**Oryza sativa Peptidyl-prolyl cis-trans isomerase (Os06g0130500)**

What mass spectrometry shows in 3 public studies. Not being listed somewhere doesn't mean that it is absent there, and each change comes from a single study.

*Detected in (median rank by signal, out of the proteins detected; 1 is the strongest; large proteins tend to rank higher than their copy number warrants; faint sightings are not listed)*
* shoot (Oryza sativa with Rhizoctonia solani)  #2500 of 4300 (1 study)
* shoot  #2500 of 4300 (1 study)
* seed  #3800 of 6000 (1 study)
* leaf  #4400 of 7700 (2 studies, 4100 to 4700)